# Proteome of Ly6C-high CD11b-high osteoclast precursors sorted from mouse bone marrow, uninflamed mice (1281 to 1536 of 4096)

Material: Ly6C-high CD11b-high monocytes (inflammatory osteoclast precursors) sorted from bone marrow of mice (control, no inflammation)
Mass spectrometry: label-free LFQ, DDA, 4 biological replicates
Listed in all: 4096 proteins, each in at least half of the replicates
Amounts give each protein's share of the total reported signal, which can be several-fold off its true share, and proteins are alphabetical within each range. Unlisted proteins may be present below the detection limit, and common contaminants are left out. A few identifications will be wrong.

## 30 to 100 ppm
gene,protein
Abcd1,ATP-binding cassette sub-family D member 1
Abi1,Abl interactor 1
Acad9,"Complex I assembly factor ACAD9, mitochondrial"
Acadm,"Medium-chain specific acyl-CoA dehydrogenase, mitochondrial"
Acsl1,Long-chain-fatty-acid--CoA ligase 1
Adprh,ADP-ribosylhydrolase ARH1
Adrm1,Proteasomal ubiquitin receptor ADRM1
Afg2a,ATPase family gene 2 protein homolog A
Aimp2,Aminoacyl tRNA synthase complex-interacting multifunctional protein 2
Akr1b10,aldose reductase
Aldh18a1,Delta-1-pyrroline-5-carboxylate synthase
Aldh3a2,Aldehyde dehydrogenase family 3 member A2
Aldh3b1,Aldehyde dehydrogenase family 3 member B1
Anp32e,Acidic leucine-rich nuclear phosphoprotein 32 family member E
Ap2a1,AP-2 complex subunit alpha-1
Ap4m1,AP-4 complex subunit mu-1
Apaf1,Apoptotic protease-activating factor 1
Arhgap15,Rho GTPase-activating protein 15
Arhgap9,ArhGAP9
Arhgef37,Rho guanine nucleotide exchange factor 37
Arl6ip5,PRA1 family protein 3
Arsb,Arylsulfatase B
Aspscr1,Tether containing UBX domain for GLUT4
Atox1,Copper transport protein ATOX1
Atp5f1d,"ATP synthase F(1) complex subunit delta, mitochondrial"
Atp5f1e,"ATP synthase F(1) complex subunit epsilon, mitochondrial"
Atp6v0d1,V-type proton ATPase subunit d 1
Atp6v1c1,V-type proton ATPase subunit C 1
Baz1a,Bromodomain adjacent to zinc finger domain protein 1A
Bcat2,"Branched-chain-amino-acid aminotransferase, mitochondrial"
Bid,BH3-interacting domain death agonist
Birc6,Dual E2 ubiquitin-conjugating enzyme/E3 ubiquitin-protein ligase BIRC6
Blvra,Biliverdin reductase A
Btk,Tyrosine-protein kinase BTK
Bud31,Protein BUD31 homolog
Cab39,Calcium-binding protein 39
Camk1d,Calcium/calmodulin-dependent protein kinase type 1D
Casp3,Caspase-3
Ccdc124,Coiled-coil domain-containing protein 124
Ccdc47,PAT complex subunit CCDC47
Cd177,CD177 antigen
Cdkn2aip,CDKN2A-interacting protein
Cebpb,CCAAT/enhancer-binding protein beta
Cfp,Properdin
Cops2,COP9 signalosome complex subunit 2
Cops4,COP9 signalosome complex subunit 4
Creb1,Cyclic AMP-responsive element-binding protein 1
Csnk2b,Casein kinase II subunit beta
Cstf2,Cleavage stimulation factor subunit 2
Cul1,Cullin-1
Cul4b,Cullin-4B
Cwc15,Spliceosome-associated protein CWC15 homolog
Cyb5r3,NADH-cytochrome b5 reductase 3
Cybc1,Cytochrome b-245 chaperone 1
Ddx20,Probable ATP-dependent RNA helicase DDX20
Ddx23,Probable ATP-dependent RNA helicase DDX23
Dera,Deoxyribose-phosphate aldolase
Dglucy,"D-glutamate cyclase, mitochondrial"
Dhfr,Dihydrofolate reductase
Dnajc10,DnaJ homolog subfamily C member 10
Dnajc3,DnaJ homolog subfamily C member 3
Dnajc9,DnaJ homolog subfamily C member 9
Drg2,Developmentally-regulated GTP-binding protein 2
Edc4,Enhancer of mRNA-decapping protein 4
Eif1/Eif1b,Eukaryotic translation initiation factor 1
Eif3m,Eukaryotic translation initiation factor 3 subunit M
Emd,Emerin
Emilin2,EMILIN-2
Eml2,Echinoderm microtubule-associated protein-like 2
Eml4,Echinoderm microtubule-associated protein-like 4
Eps15,Epidermal growth factor receptor substrate 15
Esyt2,Extended synaptotagmin-2
Etfdh,"Electron transfer flavoprotein-ubiquinone oxidoreductase, mitochondrial"
Evi2b,Protein EVI2B
Fkbp3,Peptidyl-prolyl cis-trans isomerase FKBP3
Fmo5,Flavin-containing monooxygenase 5
G3bp2,Ras GTPase-activating protein-binding protein 2
Galns,N-acetylgalactosamine-6-sulfatase
Gapvd1,GTPase-activating protein and VPS9 domain-containing protein 1
Gatad2a,Transcriptional repressor p66 alpha
Gatm,"Glycine amidinotransferase, mitochondrial"
Gbp3,Guanylate-binding protein 3
Gcc2,GRIP and coiled-coil domain-containing protein 2
Get3,ATPase GET3
Git1,ARF GTPase-activating protein GIT1
Gls,"Glutaminase kidney isoform, mitochondrial"
Gltp,Glycolipid transfer protein
Gmfb,Glia maturation factor beta
Gnpda1,Glucosamine-6-phosphate deaminase 1
Gorasp2,Golgi reassembly-stacking protein 2
Gpx4,Phospholipid hydroperoxide glutathione peroxidase GPX4
Grpel1,"GrpE protein homolog 1, mitochondrial"
Gtpbp1,GTP-binding protein 1
Hdac2,Histone deacetylase 2
Hibch,"3-hydroxyisobutyryl-CoA hydrolase, mitochondrial"
Hmgcl,"Hydroxymethylglutaryl-CoA lyase, mitochondrial"
Idh3g,"Isocitrate dehydrogenase [NAD] subunit gamma 1, mitochondrial"
Ifi35,Interferon-induced 35 kDa protein homolog
Ikzf1,DNA-binding protein Ikaros
Ipo9,Importin-9
Irak4,Interleukin-1 receptor-associated kinase 4
Irf8,Interferon regulatory factor 8
Ist1,IST1 homolog
Isyna1,Inositol-3-phosphate synthase 1
Ivd,"Isovaleryl-CoA dehydrogenase, mitochondrial"
Kpna2,Importin subunit alpha-1
Lamtor1,Ragulator complex protein LAMTOR1
Lamtor3,Ragulator complex protein LAMTOR3
Lgals3bp,Galectin-3-binding protein
Limd1,LIM domain-containing protein 1
Limd2,LIM domain-containing protein 2
Lnpep,Leucyl-cystinyl aminopeptidase
Lrpap1,Alpha-2-macroglobulin receptor-associated protein
Lsm4,U6 snRNA-associated Sm-like protein LSm4
Luc7l3,Luc7-like protein 3
Lyar,Cell growth-regulating nucleolar protein
Magoh/Magohb,Protein mago nashi homolog
Man2a1,Alpha-mannosidase 2
Mcemp1,Mast cell-expressed membrane protein 1
Mia3,Transport and Golgi organization protein 1 homolog
Mical1,[F-actin]-monooxygenase MICAL1
Mpc2,Mitochondrial pyruvate carrier 2
Ms4a4c,MS4A4C protein
Msh6,DNA mismatch repair protein Msh6
Mtch2,Mitochondrial carrier homolog 2
Myadm,Myeloid-associated differentiation marker
Myo9b,Unconventional myosin-IXb
Naa10,N-alpha-acetyltransferase 10
Naa50,N-alpha-acetyltransferase 50
Nadk,NAD kinase
Napa,Alpha-soluble NSF attachment protein
Ncaph,Condensin complex subunit 2
Ncbp1,Nuclear cap-binding protein subunit 1
Ncln,BOS complex subunit NCLN
Ndufa10,"NADH dehydrogenase [ubiquinone] 1 alpha subcomplex subunit 10, mitochondrial"
Ndufa12,NADH dehydrogenase [ubiquinone] 1 alpha subcomplex subunit 12
Ndufb10,NADH dehydrogenase [ubiquinone] 1 beta subcomplex subunit 10
Ndufb4,NADH dehydrogenase [ubiquinone] 1 beta subcomplex subunit 4
Ndufs2,"NADH dehydrogenase [ubiquinone] iron-sulfur protein 2, mitochondrial"
Nifk,MKI67 FHA domain-interacting nucleolar phosphoprotein
Nomo1,BOS complex subunit NOMO1
Npm3,Nucleoplasmin-3
Nrdc,Nardilysin
Nucb2,Nucleobindin-2
Nup133,Nuclear pore complex protein Nup133
Nup153,Nuclear pore complex protein Nup153
Nutf2,Nuclear transport factor 2
Nxf1,Nuclear RNA export factor 1
Oxr1,Oxidation resistance protein 1
Pabpc4,Polyadenylate-binding protein
Pabpn1,Polyadenylate-binding protein 2
Padi4,Protein-arginine deiminase type-4
Parvg,Gamma-parvin
Pcyox1l,Prenylcysteine oxidase 1-like
Pcyt1a,Choline-phosphate cytidylyltransferase A
Pdcd5,Programmed cell death protein 5
Pdcd6,Programmed cell death protein 6
Pepd,Xaa-Pro dipeptidase
Pgm1,Phosphoglucomutase-1
Phf5a,PHD finger-like domain-containing protein 5A
Pirb,Paired immunoglobulin-like receptor B
Pitrm1,"Presequence protease, mitochondrial"
Pkn1,Serine/threonine-protein kinase N1
Pmm2,Phosphomannomutase 2
Ppp1r18,Phostensin
Ppp1r7,Protein phosphatase 1 regulatory subunit 7
Ppp1r9b,Neurabin-2
Ppp2r2a,Serine/threonine-protein phosphatase 2A 55 kDa regulatory subunit B alpha isoform
Prex1,"Phosphatidylinositol 3,4,5-trisphosphate-dependent Rac exchanger 1 protein"
Prim2,DNA primase large subunit
Prpf31,U4/U6 small nuclear ribonucleoprotein Prp31
Prpf6,Pre-mRNA-processing factor 6
Ptk2b,Protein-tyrosine kinase 2-beta
Ptpn11,Tyrosine-protein phosphatase non-receptor type 11
Ptpn18,Tyrosine-protein phosphatase non-receptor type 18
Pycr2,Pyrroline-5-carboxylate reductase 2
Pygb,"Glycogen phosphorylase, brain form"
Pym1,Partner of Y14 and mago
Rab35,Ras-related protein Rab-35
Rae1,mRNA export factor
Rfc2,Replication factor C subunit 2
Rfc4,Replication factor C subunit 4
Rfc5,Replication factor C subunit 5
Rgs10,Regulator of G-protein signaling 10
Rin3,Ras and Rab interactor 3
Rnaseh2a,Ribonuclease H2 subunit A
Rpa2,Replication protein A 32 kDa subunit
Rpa3,Replication protein A 14 kDa subunit
Rpl22l1,Ribosomal protein eL22-like 1
Rpl37a,Large ribosomal subunit protein eL43
Rprd1b,Regulation of nuclear pre-mRNA domain-containing protein 1B
Rtn3,Reticulon-3
Sar1a,Small COPII coat GTPase SAR1A
Sart1,U4/U6.U5 tri-snRNP-associated protein 1
Sart3,"Spliceosome associated factor 3, U4/U6 recycling protein"
Sbds,Ribosome maturation protein SBDS
Scamp2,Secretory carrier-associated membrane protein 2
Scfd1,Sec1 family domain-containing protein 1
Sdcbp,Syntenin-1
Sec23ip,SEC23-interacting protein
Sec24c,"SEC24 homolog C, COPII coat complex component"
Sec61b,Protein transport protein Sec61 subunit beta
Sf3b5,Splicing factor 3B subunit 5
Sfr1,Swi5-dependent recombination DNA repair protein 1 homolog
Sh3bp1,SH3 domain-binding protein 1
Shmt1,"Serine hydroxymethyltransferase, cytosolic"
Sin3a,Paired amphipathic helix protein Sin3a
Slc25a4,ADP/ATP translocase 1
Slc3a2,Amino acid transporter heavy chain SLC3A2
Slc44a2,Choline transporter-like protein 2
Slfn1,Schlafen family member 1
Son,Protein SON
Sorl1,Sortilin-related receptor
Spr,Sepiapterin reductase
Srcap,Snf2-related CREBBP activator protein
Srrm1,Serine/arginine repetitive matrix protein 1
Srsf11,Serine and arginine-rich splicing factor 11
Srsf4,Serine/arginine-rich splicing factor 4
Stam,Signal transducing adapter molecule 1
Stat5b,Signal transducer and activator of transcription 5B
Stat6,Signal transducer and transcription activator 6
Stoml2,"Stomatin-like protein 2, mitochondrial"
Stx7,Syntaxin-7
Suclg2,"Succinate--CoA ligase [GDP-forming] subunit beta, mitochondrial"
Sumo3,Small ubiquitin-related modifier 3
Surf4,Surfeit locus protein 4
Syne3,Nesprin-3
Taok3,Serine/threonine-protein kinase TAO3
Tbc1d5,TBC1 domain family member 5
Tcerg1,Transcription elongation regulator 1
Themis2,Protein THEMIS2
Tm9sf2,Transmembrane 9 superfamily member 2
Tmx1,Thioredoxin-related transmembrane protein 1
Tmx3,Protein disulfide-isomerase TMX3
Tomm40,Mitochondrial import receptor subunit TOM40 homolog
Trip12,E3 ubiquitin-protein ligase TRIP12
Tsn,Translin
Tsnax,Translin-associated protein X
Ube2d2,Ubiquitin-conjugating enzyme E2 D2
Ube2k,Ubiquitin-conjugating enzyme E2 K
Ube2m,NEDD8-conjugating enzyme Ubc12
Uchl5,Ubiquitin carboxyl-terminal hydrolase isozyme L5
Ufc1,Ubiquitin-fold modifier-conjugating enzyme 1
Uqcrh,"Cytochrome b-c1 complex subunit 6, mitochondrial"
Vapb,Vesicle-associated membrane protein-associated protein B
Vps26b,Vacuolar protein sorting-associated protein 26B
Vps4b,Vacuolar protein sorting-associated protein 4B
Vsir,V-type immunoglobulin domain-containing suppressor of T-cell activation
Wbp11,WW domain-binding protein 11
Wdfy4,WD repeat- and FYVE domain-containing protein 4
Wdr26,WD repeat-containing protein 26
Xab2,Pre-mRNA-splicing factor SYF1
Zc3h11a,Zinc finger CCCH domain-containing protein 11A
Zc3h4,Zinc finger CCCH domain-containing protein 4
Zeb2,Zinc finger E-box-binding homeobox 2
Znf638,Zinc finger protein 638